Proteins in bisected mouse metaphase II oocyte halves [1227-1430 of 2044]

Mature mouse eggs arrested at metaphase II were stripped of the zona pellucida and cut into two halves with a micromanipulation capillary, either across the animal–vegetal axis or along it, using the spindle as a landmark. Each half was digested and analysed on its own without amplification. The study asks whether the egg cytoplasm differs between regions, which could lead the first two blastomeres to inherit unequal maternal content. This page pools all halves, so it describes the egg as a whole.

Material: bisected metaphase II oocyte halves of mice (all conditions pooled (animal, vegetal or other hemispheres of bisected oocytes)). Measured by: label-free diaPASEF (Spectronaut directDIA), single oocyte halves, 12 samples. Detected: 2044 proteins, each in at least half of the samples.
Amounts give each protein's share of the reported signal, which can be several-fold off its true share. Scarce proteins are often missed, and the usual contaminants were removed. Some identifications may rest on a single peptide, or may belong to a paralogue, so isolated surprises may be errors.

- E3 ubiquitin-protein ligase RNF170 (Rnf170) | 85 ppm, seen in 9 of 12
- N-acetylglucosamine-6-sulfatase (Gns) | 85 ppm, seen in 10 of 12
- Proteasome activator complex subunit 1 (Psme1) | 85 ppm
- NADPH--cytochrome P450 reductase (Por) | 85 ppm
- Casein kinase II subunit beta (Csnk2b) | 85 ppm, seen in 11 of 12
- X-ray repair cross-complementing protein 6 (Xrcc6) | 85 ppm
- Carbamoyl-phosphate synthase [ammonia], mitochondrial (Cps1) | 84 ppm, seen in 10 of 12
- Eukaryotic translation initiation factor 3 subunit D (Eif3d) | 84 ppm, seen in 11 of 12
- Gelsolin (Gsn) | 84 ppm
- Pre-mRNA-splicing factor SYF2 (Syf2) | 84 ppm
- V-type proton ATPase subunit F (Atp6v1f) | 84 ppm
- Disks large-associated protein 5 (Dlgap5) | 84 ppm
- V-type proton ATPase subunit H (Atp6v1h) | 84 ppm
- Stomatin (Stom) | 84 ppm
- ATP synthase F(0) complex subunit 8 (Mtatp8) | 84 ppm, seen in 11 of 12
- Ras-related protein Rab-1B (Rab1b) | 83 ppm
- Histone PARylation factor 1 (Hpf1) | 83 ppm
- N-acetylneuraminate-9-phosphate synthase (Nans) | 83 ppm
- DNA replication licensing factor MCM4 (Mcm4) | 83 ppm
- Programmed cell death protein 2-like (Pdcd2l) | 83 ppm
- N-alpha-acetyltransferase 30 (Naa30) | 83 ppm
- NADH dehydrogenase [ubiquinone] 1 beta subcomplex subunit 11, mitochondrial (Ndufb11) | 83 ppm, seen in 10 of 12
- Spectrin beta chain, non-erythrocytic 1 (Sptbn1) | 82 ppm, seen in 11 of 12
- Phosphomannomutase 2 (Pmm2) | 82 ppm, seen in 11 of 12
- LIM domain only 7 (Lmo7) | 82 ppm, seen in 10 of 12
- Transmembrane protein 168 (Tmem168) | 82 ppm, seen in 11 of 12
- Ezrin (Ezr) | 82 ppm, seen in 6 of 12
- Trifunctional purine biosynthetic protein adenosine-3 (Gart) | 82 ppm, seen in 10 of 12
- Isoform of Q8BQ46, TATA-box-binding protein-associated factor 15 (Taf15) | 82 ppm, seen in 11 of 12
- F-box and WD-40 domain protein 25 (Fbxw25) | 81 ppm
- Protein NDRG4 (Ndrg4) | 81 ppm
- DNA-dependent protein kinase catalytic subunit (Prkdc) | 81 ppm, seen in 9 of 12
- [Pyruvate dehydrogenase (acetyl-transferring)] kinase isozyme 3, mitochondrial (Pdk3) | 81 ppm
- Short-chain specific acyl-CoA dehydrogenase, mitochondrial (Acads) | 81 ppm
- Protein canopy homolog 2 (Cnpy2) | 81 ppm, seen in 11 of 12
- Eukaryotic translation initiation factor 3 subunit F (Eif3f) | 80 ppm, seen in 11 of 12
- Protein Mdm4 (Mdm4) | 80 ppm
- Large ribosomal subunit protein eL30 (Rpl30) | 80 ppm
- Importin-9 (Ipo9) | 80 ppm
- Enhancer of rudimentary homolog (Erh) | 80 ppm
- Exocyst complex component 1 (Exoc1) | 80 ppm, seen in 11 of 12
- Cyclin-D1-binding protein 1 (Ccndbp1) | 80 ppm
- Cullin-4A (Cul4a) | 80 ppm
- PSME3-interacting protein (Psme3ip1) | 80 ppm, seen in 10 of 12
- B-cell receptor-associated protein 29 (Bcap29) | 80 ppm, seen in 10 of 12
- Hsp70-binding protein 1 (Hspbp1) | 79 ppm, seen in 11 of 12
- CCR4-NOT transcription complex subunit 1 (Cnot1) | 79 ppm
- Septin-2 (Septin2) | 79 ppm, seen in 10 of 12
- Transgelin-2 (Tagln2) | 79 ppm
- Flap endonuclease 1 (Fen1) | 79 ppm, seen in 9 of 12
- Endophilin-A2 (Sh3gl1/Sh3gl2) | 79 ppm
- M-phase phosphoprotein 6 (Mphosph6) | 79 ppm
- Secretory carrier-associated membrane protein 4 (Scamp4) | 79 ppm
- Protein N-lysine methyltransferase METTL21D (Vcpkmt) | 79 ppm, seen in 11 of 12
- Thioredoxin reductase 1, cytoplasmic (Txnrd1) | 79 ppm
- Protein BRICK1 (Brk1) | 79 ppm
- Mitogen-activated protein kinase 1 (Mapk1) | 79 ppm
- Anoctamin-10 (Ano10) | 79 ppm
- Heat shock-related 70 kDa protein 2 (Hspa2) | 78 ppm
- Signal peptidase complex subunit 3 (Spcs3) | 78 ppm, seen in 11 of 12
- Casein kinase II subunit alpha' (Csnk2a2) | 78 ppm
- Microtubule-associated tumor suppressor 1 homolog (Mtus1) | 78 ppm
- Syntaxin-12 (Stx12) | 78 ppm
- NADH-ubiquinone oxidoreductase 75 kDa subunit, mitochondrial (Ndufs1) | 78 ppm
- Serine/threonine-protein kinase Chk1 (Chek1) | 78 ppm
- GTPase HRas (Hras) | 78 ppm, seen in 9 of 12
- Glyoxylate reductase/hydroxypyruvate reductase (Grhpr) | 78 ppm
- Riboflavin kinase (Rfk) | 77 ppm, seen in 11 of 12
- 2-oxoglutarate and iron-dependent oxygenase domain-containing protein 3 (Ogfod3) | 77 ppm
- Ras-related protein Rab-9A (Rab9a) | 77 ppm, seen in 11 of 12
- BOS complex subunit NOMO1 (Nomo1) | 77 ppm
- Bifunctional phosphoribosylaminoimidazole carboxylase/phosphoribosylaminoimidazole succinocarboxamide synthetase (Paics) | 77 ppm
- Lysosomal dipeptide transporter MFSD1 (Mfsd1) | 77 ppm
- Citron Rho-interacting kinase (Cit) | 77 ppm
- Uridine phosphorylase 1 (Upp1) | 77 ppm
- Mitogen-activated protein kinase 8 (Mapk8) | 77 ppm
- Kinesin-like protein KIF2A (Kif2a) | 77 ppm
- Plakophilin-1 (Pkp1) | 77 ppm, seen in 10 of 12
- Growth factor receptor-bound protein 2 (Grb2) | 77 ppm, seen in 11 of 12
- Zona pellucida sperm-binding protein 1 (Zp1) | 76 ppm
- BRO1 domain-containing protein BROX (Brox) | 76 ppm, seen in 11 of 12
- Protein dpy-30 homolog (Dpy30) | 76 ppm
- PITH domain-containing protein 1 (Pithd1) | 76 ppm, seen in 9 of 12
- CD151 antigen (Cd151) | 76 ppm
- Iron-sulfur clusters transporter ABCB7, mitochondrial (Abcb7) | 76 ppm
- ADP-dependent glucokinase (Adpgk) | 76 ppm
- Leucine--tRNA ligase, cytoplasmic (Lars1) | 75 ppm
- Isoform of G3X972, Sec24-related gene family, member C (S. cerevisiae) (Sec24c) | 75 ppm
- Coiled-coil domain-containing protein 6 (Ccdc6) | 75 ppm
- Peptide-N(4)-(N-acetyl-beta-glucosaminyl)asparagine amidase (Ngly1) | 75 ppm
- Histone acetyltransferase type B catalytic subunit (Hat1) | 75 ppm, seen in 10 of 12
- Unconventional myosin-VI (Myo6) | 75 ppm
- Abnormal spindle-like microcephaly-associated protein homolog (Aspm) | 75 ppm
- Dolichol-phosphate mannosyltransferase subunit 1 (Dpm1) | 75 ppm
- F-box only protein 50 (Nccrp1) | 75 ppm, seen in 11 of 12
- Splicing factor 3B subunit 3 (Sf3b3) | 75 ppm
- SRSF protein kinase 1 (Srpk1) | 75 ppm
- Transmembrane protein 43 (Tmem43) | 75 ppm, seen in 10 of 12
- Sepiapterin reductase (Spr) | 74 ppm, seen in 11 of 12
- Syntaxin-5 (Stx5) | 74 ppm
- Ribonuclease inhibitor (Rnh1) | 74 ppm, seen in 11 of 12
- Podoplanin (Pdpn) | 74 ppm, seen in 10 of 12
- Serine/arginine-rich splicing factor 9 (Srsf9) | 74 ppm, seen in 11 of 12
- U6 snRNA-associated Sm-like protein LSm2 (Lsm2) | 74 ppm
- Mitochondrial import receptor subunit TOM70 (Tomm70) | 74 ppm, seen in 11 of 12
- Cytosolic iron-sulfur assembly component 2B (Ciao2b) | 74 ppm, seen in 11 of 12
- AP-1 complex subunit gamma-1 (Ap1g1) | 73 ppm, seen in 11 of 12
- Septin-7 (Septin7) | 73 ppm
- NOP protein chaperone 1 (Nopchap1) | 73 ppm
- NADH dehydrogenase [ubiquinone] 1 alpha subcomplex subunit 3 (Ndufa3) | 73 ppm, seen in 9 of 12
- AHNAK nucleoprotein (desmoyokin) (Ahnak) | 73 ppm, seen in 11 of 12
- Dihydropteridine reductase (Qdpr) | 73 ppm
- SWI/SNF-related matrix-associated actin-dependent regulator of chromatin subfamily A member 5 (Smarca5) | 73 ppm, seen in 11 of 12
- GTPase KRas (Kras) | 73 ppm, seen in 10 of 12
- Serine-threonine kinase receptor-associated protein (Strap) | 73 ppm
- Osteoclast-stimulating factor 1 (Ostf1) | 73 ppm, seen in 11 of 12
- Erlin-2 (Erlin2) | 73 ppm
- Dihydroxyacetone phosphate acyltransferase (Gnpat) | 73 ppm
- Very-long-chain (3R)-3-hydroxyacyl-CoA dehydratase 3 (Hacd3) | 73 ppm
- Regulator of microtubule dynamics protein 1 (Rmdn1) | 73 ppm, seen in 11 of 12
- Protein FAM98A (Fam98a) | 73 ppm
- Eukaryotic initiation factor 4A-III (Eif4a3) | 72 ppm
- NADH dehydrogenase [ubiquinone] 1 beta subcomplex subunit 4 (Ndufb4) | 72 ppm
- Ragulator complex protein LAMTOR5 (Lamtor5) | 72 ppm
- AP-1 complex subunit mu-1 (Ap1m1) | 72 ppm
- Uridine diphosphate glucose pyrophosphatase NUDT14 (Nudt14) | 72 ppm
- EH domain-containing protein 4 (Ehd4) | 72 ppm
- Cytochrome c oxidase subunit 6C (Cox6c) | 72 ppm
- Histone-binding protein RBBP4 (Rbbp4) | 72 ppm, seen in 11 of 12
- Rap1 GTPase-GDP dissociation stimulator 1 (Rap1gds1) | 72 ppm
- Ubiquitin carboxyl-terminal hydrolase MINDY-3 (Mindy3) | 72 ppm, seen in 11 of 12
- Huntingtin-interacting protein K (Hypk) | 72 ppm, seen in 11 of 12
- 3-phosphoinositide-dependent protein kinase 1 (Pdpk1) | 72 ppm
- Biorientation of chromosomes in cell division protein 1 (Bod1) | 72 ppm
- Fructose-2,6-bisphosphatase TIGAR (Tigar) | 72 ppm
- Eukaryotic translation initiation factor 4 gamma 2 (Eif4g2) | 72 ppm, seen in 11 of 12
- Sarcoplasmic/endoplasmic reticulum calcium ATPase 1 (Atp2a1) | 71 ppm
- BOS complex subunit NCLN (Ncln) | 71 ppm, seen in 11 of 12
- cGMP-inhibited 3',5'-cyclic phosphodiesterase 3A (Pde3a) | 71 ppm
- Small ribosomal subunit protein eS24 (Rps24) | 71 ppm
- 5'-AMP-activated protein kinase subunit gamma-1 (Prkag1) | 71 ppm
- N-alpha-acetyltransferase 10 (Naa10) | 71 ppm, seen in 11 of 12
- Aldose reductase-related protein 2 (Akr1b8) | 71 ppm, seen in 10 of 12
- 3-ketoacyl-CoA thiolase A, peroxisomal (Acaa1a) | 70 ppm
- Malonyl-CoA decarboxylase, mitochondrial (Mlycd) | 70 ppm
- Actin-like protein 6A (Actl6a) | 70 ppm, seen in 11 of 12
- Isoform of P59242, Cingulin (Cgn) | 70 ppm
- 14-3-3 protein sigma (Sfn) | 70 ppm, seen in 11 of 12
- Signal recognition particle 9 kDa protein (Srp9) | 70 ppm, seen in 10 of 12
- Ferritin heavy chain (Fth1) | 70 ppm
- Fragile X messenger ribonucleoprotein 1 (Fmr1) | 70 ppm
- Aminoacyl tRNA synthase complex-interacting multifunctional protein 1 (Aimp1) | 70 ppm
- NACHT, LRR and PYD domains-containing protein 4E (Nlrp4e) | 70 ppm, seen in 11 of 12
- Extended synaptotagmin-1 (Esyt1) | 70 ppm
- Kinesin-like protein KIF2C (Kif2c) | 69 ppm
- U6 snRNA-associated Sm-like protein LSm1 (Lsm1) | 69 ppm
- Adaptin ear-binding coat-associated protein 2 (Necap2) | 69 ppm, seen in 11 of 12
- Importin-7 (Ipo7) | 69 ppm
- Hematopoietic lineage cell-specific protein (Hcls1) | 69 ppm, seen in 10 of 12
- NADH dehydrogenase [ubiquinone] 1 alpha subcomplex subunit 7 (Ndufa7) | 69 ppm, seen in 11 of 12
- Proteasome subunit alpha type-3 (Psma3) | 69 ppm
- Spliceosome associated factor 3, U4/U6 recycling protein (Sart3) | 69 ppm
- Lamina-associated polypeptide 2, isoforms beta/delta/epsilon/gamma (Tmpo) | 69 ppm
- Myeloblastin (Prtn3) | 69 ppm, seen in 8 of 12
- Spermine synthase (Sms) | 68 ppm, seen in 11 of 12
- 3'(2'),5'-bisphosphate nucleotidase 1 (Bpnt1) | 68 ppm
- Paired amphipathic helix protein Sin3a (Sin3a) | 68 ppm
- Phosphatidylinositol 5-phosphate 4-kinase type-2 gamma (Pip4k2c) | 68 ppm, seen in 11 of 12
- ATP-dependent RNA helicase DDX1 (Ddx1) | 68 ppm, seen in 11 of 12
- Ubiquitin-conjugating enzyme E2 S (Ube2s) | 68 ppm, seen in 11 of 12
- Secretory carrier-associated membrane protein 3 (Scamp3) | 67 ppm
- Serine/threonine-protein kinase OSR1 (Oxsr1) | 67 ppm, seen in 11 of 12
- Mitochondrial import inner membrane translocase subunit Tim13 (Timm13) | 67 ppm
- Serine/threonine-protein phosphatase 2A catalytic subunit beta isoform (Ppp2cb) | 67 ppm, seen in 11 of 12
- DNA-directed RNA polymerase II subunit RPB7 (Polr2g) | 67 ppm
- Sorting nexin-6 (Snx6) | 67 ppm, seen in 11 of 12
- DnaJ homolog subfamily B member 1 (Dnajb1) | 67 ppm
- DEP domain-containing protein 7 (Depdc7) | 67 ppm, seen in 9 of 12
- PDZ and LIM domain protein 1 (Pdlim1) | 67 ppm
- Serine/threonine-protein phosphatase 4 catalytic subunit (Ppp4c) | 66 ppm, seen in 11 of 12
- Programmed cell death protein 10 (Pdcd10) | 66 ppm, seen in 10 of 12
- Lupus La protein homolog (Ssb) | 66 ppm
- Transmembrane 7 superfamily member 3 (Tm7sf3) | 66 ppm
- Ras-related protein Rab-5A (Rab5a) | 66 ppm, seen in 11 of 12
- Ubiquitin carboxyl-terminal hydrolase 30 (Usp30) | 66 ppm, seen in 10 of 12
- Programmed cell death protein 6 (Pdcd6) | 66 ppm, seen in 10 of 12
- 26S proteasome non-ATPase regulatory subunit 8 (Psmd8) | 66 ppm, seen in 11 of 12
- Nucleolysin TIAR (Tial1) | 66 ppm, seen in 11 of 12
- Tyrosine-protein phosphatase non-receptor type 6 (Ptpn6) | 66 ppm, seen in 11 of 12
- Acyl carrier protein, mitochondrial (Ndufab1) | 66 ppm
- Proteasome subunit alpha type-1 (Psma1) | 66 ppm
- Keratin, type II cytoskeletal 7 (Krt7) | 65 ppm
- Serine/arginine repetitive matrix protein 2 (Srrm2) | 65 ppm, seen in 11 of 12
- Probable inactive 1-aminocyclopropane-1-carboxylate synthase-like protein 2 (Accsl) | 65 ppm
- Ras-related protein Rab-18 (Rab18) | 65 ppm
- Cysteine and histidine-rich domain-containing protein 1 (Chordc1) | 65 ppm
- 2-amino-3-ketobutyrate coenzyme A ligase, mitochondrial (Gcat) | 65 ppm
- CTP synthase 2 (Ctps2) | 65 ppm
- Large ribosomal subunit protein bL12m (Mrpl12) | 64 ppm
- ATP-binding cassette sub-family B member 6 (Abcb6) | 64 ppm, seen in 11 of 12
- Serine beta-lactamase-like protein LACTB, mitochondrial (Lactb) | 64 ppm
- Translation initiation factor eIF2B subunit delta (Eif2b4) | 64 ppm
- Serine/threonine-protein phosphatase 4 regulatory subunit 1 (Ppp4r1) | 64 ppm
- Ninjurin-1 (Ninj1) | 64 ppm